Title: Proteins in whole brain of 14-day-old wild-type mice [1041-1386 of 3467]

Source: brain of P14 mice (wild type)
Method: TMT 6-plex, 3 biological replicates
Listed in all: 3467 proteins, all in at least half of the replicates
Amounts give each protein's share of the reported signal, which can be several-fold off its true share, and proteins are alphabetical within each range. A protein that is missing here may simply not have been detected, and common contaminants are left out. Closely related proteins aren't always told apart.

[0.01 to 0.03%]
5031439G07Rik; Abi1; Ablim1; Acaa2; Acad8; Acadl; Acadvl; Acat2; Acot1/Acot2; Acsf2; Actn2; Adgrb1; Adgrl1; Agpat3; Aimp1; Ampd2; Anks1b; Ap1b1; Ap1g1; Aplp1; Apoa1; Arcn1; Arfgap1; Arfgef2; Arhgap1; Arhgap39; Arhgap44; Arl8a; Armc6.
Asap1; Asns; Atp13a1; Atp5me; Atp5pf; Atp6v1f; Atp9a; Bcap31; Bclaf1; Blmh; Brk1; Btf3; Cab39; Cacybp; Calb1; Camk2g; Casp3; Cbx5; Ccar1; Ccdc124; Cd200; Cdk17/Cdk16; Cdv3; Celf2; Chchd6; Chl1; Chm; Chmp1a; Cisd1.
Cit; Clint1; Cmpk1; Cntn6; Coa7; Col1a2; Copb1; Cops3; Cox6c; Cpne4; Cpne6; Creld1; Crk; Crym; Csnk1e; Csrp1; Ctsb; Ctsd; Cul1; Cul5; D430041D05Rik; Daam1; Dab2ip; Ddx17; Ddx19a; Ddx39b; Ddx46; Ddx6; Dek.
Dgkh; Dhcr7; Dhrs1; Dlgap2; Dlgap4; Dnaja1; Dnajb6; Dnajc7; Dnajc8; Dnpep; Dync1li1; Eef1b; Eif1ax/Eif1a; Eif2s2; Eif3i; Eif4a1; Eif5; Eif5b; Elfn2; Emc1; Eml1; Eml2; Eml4; Epn1; Eps15l1; Erp44; Fabp3; FAM120A; Fam171a2.
Fam98b; Fermt2; Fkbp3; Fkbp4; Flii; Flna; Flot1; Fnbp1l; Fry; Fth1; Fubp1; Fyn; Gabbr2; Gad2; Gatd3; Gdap1; Glo1; Glrx3; Gmps; Gnaz; Gnb2; Gng7; Gpc1; Gpcpd1; Gpr158; Gpsm1; Gpx4; Grpel1; Gucy1b1.
H1-3; Hadh; Hapln1; Hcfc1; Hip1; Hist1h2bp/H2bc12/H2bc3/…; Hmgcl; Hmgcs2; Hmgn2; Hnmt; Hnrnpa0; Hnrnpll; Hnrnpul1; Hook3; Hsd17b4; Hsdl2; Htatsf1; Iars2; Ide; Idh2; Idh3g; Impact; Ipo4; Ipo5; Katnb1; Kiaa0513; Lactb; Lamb2; Lap3.
Lmtk2; Lonp1; Lrpap1; Lrrc47; Lrrc57; Ly6h; Maoa; Maob; Marcks; Mast1; Mat2a; Mcu; Mecp2; Metap1; Mpc1; Mtch1; Mtch2; Mtdh; Mtor; Mtx1; Myo6; Nampt; Nap1l4; Nasp; Nav3; Naxd; Ncln; Ndufa12; Ndufs7.
Nf1; Nipsnap2; Nnt; Nolc1; Nova2; Nrdc; Nrgn; Nudt3; Numa1; Oga; Ogfr; Osbp; Osbpl1a; Pabpc4; Pak3; Pakap; Pcdh7; Pcdh9; Pcmt1; Pdap1; Pgam5; Pgls; Phgdh; Phpt1; Phyhip; Pitrm1; Plcg1; Pls3; Ppig.
Ppm1h; Ppp1r21; Ppp1r7; Ppp6c; Ppp6r3; Prkacb; Prkar2a; Prpf19; Psat1; Psd; Psma5; Psmb4; Psmb7; Psmd11; Psmd12; Psmd4; Ptn; Ptprs; Puf60; Rab11fip5; Rab2a; Rab35; Rab3gap2; Rab5c; Rab7a; Ranbp1; Rbfox1/Rbfox2; Rbm39; Rnmt.
Rpl11; Rpl17; Rpl27; Rpl30; Rpl36; Rplp2; Rps23; Rps28; Samm50; Sap18; Sbds; Scamp1; Scamp5; Scfd1; Sec22b; Sec23ip; Sec24c; Sema7a; Septin9; Serpine2; Serpinh1; Set; Sf3a1; Sf3b1; Sf3b3; Sfxn5; Shroom2; Shtn1; Sipa1l1.
Sirt2; Slc25a1; Slc25a11; Slmap; Smarca4; Smc1a; Smc3; Sncb; Snrpb/Snrpn; Snrpb2; Snx30; Sorl1; Sphkap; Sptb; Src; Srsf4; Srsf7; Stam; Stx12; Sugt1; Sumo2/Sumo3; Syn3; Tcerg1; Tenm4; Thsd7a; Tial1; Tmpo; Tnik; Tp53bp1.
Trap1; Trappc8; Trappc9; Trim3; Tsn; Twf2; Txn; Uba2; Ube2l3; Ube2z; Uchl3/Uchl4; Uggt1; Ugp2; Uqcrh; Uqcrq; Usp7; Vps18; Vps26a; Vps29; Vps53; Wbp11; Wbp2; Wipf3; Wnk2; Ylpm1; Ywhab; Zc3h7b.